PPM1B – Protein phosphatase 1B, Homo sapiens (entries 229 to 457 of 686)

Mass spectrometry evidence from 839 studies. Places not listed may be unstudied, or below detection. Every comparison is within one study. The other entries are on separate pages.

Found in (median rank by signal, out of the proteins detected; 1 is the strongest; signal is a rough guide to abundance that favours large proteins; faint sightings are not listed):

NCI-H929 cells  #3000 of 8500 (1 study)
monocyte-derived mature dendritic cells (Homo sapiens with Human alphaherpesvirus 2)  #2000 of 3900 (1 study)
uterine fluid  #1600 of 2400 (1 study)
BT-549 cells  #2700 of 7000 (3 studies, 2600 to 3700)
fibroblasts (Homo sapiens with Murine respirovirus)  #2800 of 7300 (1 study)
hepatocytes  #2100 of 4100 (3 studies, 1900 to 2700)
CD3+ T cells  #1800 of 3100 (1 study)
SW620 cells  #2600 of 6700 (4 studies, 1900 to 2900)
Huh-7 Lunet cells  #1700 of 2700 (1 study)
Kasumi-1 cells  #2300 of 5000 (2 studies, 1700 to 2900)
olfactory bulb  #1800 of 3000 (2 studies, 1700 to 1900)
NT2-D1 cells  #2300 of 4800 (1 study)
P12-ICHIKAWA cells  #1900 of 3300 (1 study)
aortic smooth muscle cells  #2400 of 5300 (1 study)
frontal cortex  #2100 of 4100 (3 studies, 1900 to 2300)
HUVEC-CS cells  #2500 of 5900 (1 study)
HepG2 cells  #2800 of 7400 (14 studies, middle half 2400 to 3500)
Mast97 cells  #3100 of 8700 (1 study)
MOLT-4 cells  #2500 of 5600 (2 studies, 2400 to 2500)
entorhinal cortex  #2300 of 4800 (1 study)
pluripotent stem cell-derived neurons  #2100 of 4100 (1 study)
HEK293T cells  #2600 of 6300 (29 studies, middle half 2100 to 3500)
kidney  #2100 of 4200 (4 studies, 1500 to 2300)
nasal mucosa  #2100 of 4000 (1 study)
Panc 10.05 cells  #2500 of 5500 (1 study)
kidney cortex  #2000 of 3600 (2 studies, 640 to 3300)
left atrium  #2400 of 5300 (1 study)
A549-ACE2 cells (Homo sapiens with Severe acute respiratory syndrome-related coronavirus)  #2500 of 5700 (1 study)
primary hepatocytes  #2500 of 5400 (2 studies, 2200 to 2700)
bone marrow mesenchymal stem cells  #2500 of 5500 (2 studies, 2300 to 2700)
mature monocyte-derived dendritic cells (Homo sapiens with human herpesvirus 2)  #2100 of 3800 (1 study)
colorectal adenoma  #2400 of 5200 (2 studies, 1900 to 2900)
OMM2.5 cells  #1900 of 3400 (1 study)
LNCaP AI cells  #2800 of 6700 (1 study)
neural progenitor cells  #2900 of 7300 (3 studies, 1900 to 3200)
RD cells  #3000 of 7700 (2 studies, 2900 to 3000)
HEK293 cells  #2800 of 7100 (28 studies, middle half 2300 to 3700)
CD8+ CAR-T cells  #2700 of 6400 (1 study)
lung tumor  #2600 of 5700 (2 studies, 2200 to 2900)
cervical squamous cell carcinoma cells  #2700 of 6300 (1 study)
Purkinje cells  #2000 of 3400 (1 study)
cortical plate  #1700 of 2600 (1 study)
CaOV3 cells  #2400 of 5000 (1 study)
LNCaP cells  #2800 of 6400 (4 studies, 1700 to 3700)
patient-derived glioblastoma cells  #2200 of 4100 (1 study)
MRC-5 cells (Homo sapiens with Simian adenovirus Y25 with Severe acute respiratory syndrome coronavirus 2)  #2600 of 5900 (1 study)
TEX cells  #2800 of 6800 (1 study)
WaGa cells (Homo sapiens with Merkel cell polyomavirus)  #2200 of 4200 (1 study)
sputum  #1800 of 2600 (1 study)
1321N1 cells  #3600 of 11000 (1 study)
ABC-1 cells  #2000 of 3300 (1 study)
PL-21 cells  #2600 of 5700 (1 study)
iPSC-derived midbrain progenitor cells  #2800 of 6700 (1 study)
U251 cells  #2800 of 6600 (2 studies, 2300 to 3400)
MRC-5 cells  #2700 of 5900 (1 study)
iPSC-derived cardioids  #2400 of 4600 (1 study)
RCC4 cells  #2800 of 6300 (1 study)
HFFF2 cells (Homo sapiens with Human betaherpesvirus 5)  #2900 of 6800 (1 study)
Huh7 cells (Homo sapiens with Severe acute respiratory syndrome coronavirus 2)  #2700 of 5900 (2 studies, 1600 to 3800)
MV4-11 cells  #2900 of 6700 (5 studies, 2400 to 3300)
right atrium  #2500 of 5200 (2 studies, 2300 to 2800)
RS4;11 cells  #2700 of 5800 (1 study)
hippocampus  #2300 of 4200 (3 studies, 2100 to 2800)
foreskin fibroblasts  #3000 of 7200 (1 study)
DLD-1 cells  #2200 of 3800 (7 studies, 1700 to 2400)
KM12 cells  #2300 of 4300 (1 study)
liver spheroids  #2700 of 5900 (1 study)
Jurkat cells  #3100 of 7500 (9 studies, middle half 2300 to 3900)
LPS141 cells  #3200 of 8200 (1 study)
THP-1 cells (Homo sapiens with Semliki Forest virus)  #2500 of 4900 (1 study)
PC-3 cells  #2900 of 6600 (8 studies, middle half 2300 to 4100)
CD34+ hematopoietic stem/progenitor cells  #3000 of 7000 (1 study)
KM12SM cells  #2900 of 6700 (1 study)
AML blasts  #2700 of 5800 (2 studies, 2500 to 2900)
A549-ACE2 cells  #2700 of 5700 (3 studies, 2500 to 2800)
SK-N-SH cells (Homo sapiens with Severe acute respiratory syndrome coronavirus 2)  #2400 of 4600 (1 study)
intrahepatic cholangiocarcinoma cell lines  #1800 of 2700 (1 study)
MDA-MB-231 cells  #2700 of 5700 (23 studies, middle half 2200 to 3200)
EOL-1 cells  #2700 of 5900 (1 study)
fibroblasts (Homo sapiens with human cytomegalovirus)  #2900 of 6600 (1 study)
SET-2 cells  #2800 of 5900 (1 study)
ME-1 cells  #2700 of 5800 (1 study)
MM6 cells  #2800 of 5900 (1 study)
pancreas  #2800 of 6200 (3 studies, 1700 to 3300)
RKO cells  #3000 of 7000 (5 studies, 2900 to 3700)
HEL cells  #2700 of 5500 (1 study)
BT-20 cells  #2800 of 6000 (2 studies, 2200 to 3400)
T-ALL cells  #3100 of 7500 (1 study)
iPSC-derived podocytes  #2100 of 3400 (1 study)
OPM-2 cells  #3300 of 8100 (1 study)
jejunal enterocytes  #2800 of 6200 (1 study)
HCT116 cells  #3000 of 6700 (16 studies, middle half 2700 to 3400)
iPSC-derived astrocytes  #3000 of 6800 (2 studies, 1500 to 4400)
A549-hACE2 cells (Homo sapiens with Severe acute respiratory syndrome coronavirus 2)  #3000 of 6700 (1 study)
dorsolateral prefrontal cortex  #1900 of 2800 (1 study)
UT-7 cells  #2800 of 5900 (1 study)
occipital cortex  #2200 of 3800 (1 study)
kidney organoids  #2100 of 3500 (1 study)
iPSC-derived myoblasts  #2800 of 5700 (1 study)
SK-BR-3 cells  #2700 of 5700 (2 studies, 2200 to 3300)
A549-hACE2 cells  #3000 of 6700 (1 study)
AsPC-1 cells  #2300 of 4000 (3 studies, 1700 to 3300)
SKM-1 cells  #2800 of 6000 (1 study)
SNU-423 cells  #3000 of 6600 (1 study)
hESC-derived organoids  #3100 of 7200 (1 study)
pancreatic tumor  #3200 of 7600 (1 study)
BT-474 cells  #2800 of 5800 (4 studies, 2000 to 3100)
colon cancer cells  #2900 of 6100 (1 study)
PeTa cells  #2200 of 3700 (1 study)
cartilage chondrocytes  #2000 of 3100 (1 study)
BT40 cells  #2500 of 4600 (1 study)
melanoma  #3200 of 7300 (3 studies, 2800 to 3900)
dentate gyrus  #2600 of 4900 (1 study)
HEL92.1.7 cells  #2800 of 5800 (1 study)
temporal cortex  #2700 of 5300 (1 study)
A549 cells (Homo sapiens with Severe acute respiratory syndrome coronavirus 2)  #2500 of 4500 (3 studies, 1700 to 2800)
OCI-AML3 cells  #2600 of 5100 (2 studies, 2500 to 2800)
intestinal organoid monolayers (Homo sapiens with microbial community)  #2900 of 6300 (1 study)
A2780 cells  #3200 of 7300 (3 studies, 1600 to 4100)
ML-2 cells  #2800 of 5800 (1 study)
SK-HEP-1 cells  #2200 of 3600 (1 study)
exocrine pancreas  #3000 of 6700 (1 study)
liver metastasis  #3100 of 7000 (1 study)
jejunal mucosa  #3000 of 6400 (1 study)
MO3.13 cells  #2100 of 3200 (1 study)
LS1034 cells  #3300 of 7900 (1 study)
22Rv1 cells  #3000 of 6700 (3 studies, 2500 to 4100)
bone marrow plasma cells  #2300 of 3900 (1 study)
myocardium  #2900 of 6000 (1 study)
rectal cancer  #2400 of 4000 (1 study)
intermediate monocytes  #2400 of 4100 (1 study)
KM12C cells  #3100 of 6800 (1 study)
skin mast cells  #2000 of 2900 (1 study)
liver  #2700 of 5100 (11 studies, middle half 2500 to 3500)
Ramos cells  #2800 of 5500 (4 studies, 2600 to 3100)
skin organoid epidermis  #3100 of 7100 (1 study)
esophagus  #2900 of 6000 (1 study)
PSN1 cells  #3500 of 8900 (1 study)
pancreatic stellate cells  #2400 of 4200 (1 study)
heart left ventricle  #3100 of 6800 (2 studies, 2600 to 3600)
OCI-AML5 cells  #2900 of 5900 (1 study)
HLE-B3 cells  #2600 of 4600 (1 study)
HFF-1 cells  #3200 of 7200 (2 studies, 3100 to 3300)
Caki-1 cells  #2200 of 3400 (1 study)
KG-1a cells  #2900 of 6000 (1 study)
MelJuSo cells  #3100 of 6700 (1 study)
prostate tumor orthograft (Homo sapiens with Mus musculus)  #2100 of 3000 (1 study)
anterior lens capsule  #2800 of 5500 (1 study)
AC16 cells  #3100 of 6500 (2 studies, 3000 to 3100)
glioblastoma tumor  #2100 of 3100 (1 study)
articular chondrocytes  #3200 of 7200 (1 study)
NB1 cells  #3500 of 8300 (2 studies, 3000 to 3900)
iPSC-derived astrocytes (Homo sapiens with JC polyomavirus)  #3300 of 7600 (1 study)
cultured breast cell line  #3200 of 6900 (1 study)
skin-derived mast cells  #2400 of 4100 (1 study)
HT-29 cells  #3300 of 7500 (5 studies, 2000 to 3900)
fibroblasts  #3200 of 7000 (4 studies, 2500 to 4700)
A-498 cells  #2800 of 5300 (2 studies, 2300 to 3300)
colorectal tumor  #3200 of 7000 (2 studies, 2700 to 3700)
cardiac organoids  #3100 of 6600 (1 study)
OV81.2 cells  #3300 of 7200 (1 study)
KG-1 cells  #3000 of 6000 (1 study)
MIA PaCa-2 cells  #3100 of 6500 (6 studies, 2700 to 3500)
SK-N-BE(2) cells  #3100 of 6600 (2 studies, 2600 to 3600)
HCT-15 cells  #3000 of 5900 (2 studies, 2500 to 3500)
induced regulatory T cells  #2300 of 3500 (1 study)
dental pulp stem cells  #2600 of 4400 (1 study)
Mono-Mac-6 cells  #3000 of 6000 (1 study)
colon goblet cells  #3200 of 6800 (1 study)
OKF6/TERT1 cells  #2500 of 4100 (1 study)
ovarian carcinoma  #2600 of 4400 (1 study)
1BR3-hTERT cells  #3400 of 7400 (1 study)
cardiac fibroblasts  #2500 of 3900 (1 study)
induced hepatocytes  #3000 of 5900 (1 study)
JJN-3 cells  #3600 of 8400 (1 study)
ARPE-19 cells  #3200 of 6600 (2 studies)
thyroid gland  #2500 of 4000 (1 study)
differentiated neurons  #2200 of 3200 (1 study)
olfactory mucosa  #2300 of 3300 (1 study)
mesangial cells  #3300 of 6800 (1 study)
Capan-2 cells  #2800 of 4900 (1 study)
MOLM-13 cells  #3000 of 5800 (3 studies, 1500 to 3900)
THP-1 macrophages (Homo sapiens with Vaccinia virus)  #3400 of 7200 (1 study)
mesenchymal stem cells  #3300 of 6900 (2 studies, 3200 to 3400)
pancreatic cancer cells  #3300 of 7000 (2 studies, 2900 to 3800)
SIG-M5 cells  #3000 of 5800 (1 study)
NCI-H2030 cells  #3200 of 6500 (2 studies, 2900 to 3500)
LM3 cells  #2900 of 5300 (1 study)
HFFF2 cells  #3300 of 6700 (1 study)
keratinocytes  #2600 of 4100 (4 studies, 2300 to 3100)
LGG275 astrocytoma cells  #2900 of 5300 (1 study)
OCI-Ly1 cells  #3600 of 7900 (1 study)
MKL-1 cells (Homo sapiens with Merkel cell polyomavirus)  #2500 of 3900 (1 study)
left ventricle  #3200 of 6100 (2 studies, 2600 to 3700)
intestinal epithelial cell monolayers  #3000 of 5500 (1 study)
MCF10A cells  #3400 of 7300 (4 studies, 2800 to 3800)
peripheral blood leukemia cells  #3000 of 5600 (3 studies, 2900 to 3700)
carotid atherosclerotic plaque  #2700 of 4400 (1 study)
prostate cancer cells  #4000 of 9600 (1 study)
high-grade glioma  #2700 of 4600 (1 study)
organotypic epidermis  #3300 of 6700 (1 study)
MOLT-16 cells  #2400 of 3400 (1 study)
JHOC-5 cells  #3400 of 6900 (2 studies, 2900 to 3800)
SiHa cells (Homo sapiens with Human papillomavirus type 16)  #2500 of 3900 (1 study)
293T cells (Homo sapiens with Severe acute respiratory syndrome coronavirus 2)  #3500 of 7600 (1 study)
pelvis  #3000 of 5400 (1 study)
BLM cells  #3600 of 7700 (1 study)
BJ-5ta cells  #3300 of 6400 (1 study)
DAOY cells  #3200 of 5900 (2 studies, 3000 to 3300)
293T cells  #3600 of 7600 (1 study)
Huh7 cells (Homo sapiens with MERS coronavirus)  #3400 of 6900 (1 study)
AMO-1 cells  #3000 of 5300 (1 study)
breast  #3200 of 5900 (3 studies, 1700 to 3300)
MUTZ-3 cells  #2700 of 4200 (1 study)
Hep3B2.1-7 cells  #3400 of 6600 (1 study)
Huh7 cells (Homo sapiens with SARS coronavirus)  #3300 of 6500 (1 study)
LS174T cells  #3200 of 6000 (1 study)
PLB-985 cells  #3200 of 5900 (1 study)
acute myeloid leukemia cells  #2700 of 4300 (1 study)
CD34+ bone marrow cells  #2700 of 4100 (1 study)
H441 cells  #3700 of 7700 (2 studies, 3600 to 3800)
SW1990 cells  #3500 of 7000 (1 study)
OE33 cells  #2800 of 4600 (2 studies, 2500 to 3200)
HUVEC  #4000 of 8900 (2 studies, 3900 to 4100)
heart  #2800 of 4300 (2 studies, 2700 to 2900)
skull  #3000 of 5100 (1 study)
bronchial epithelial cells (Homo sapiens with Severe acute respiratory syndrome-related coronavirus)  #3100 of 5400 (1 study)
urinary bladder  #2900 of 4600 (1 study)
interventricular septum  #3100 of 5400 (1 study)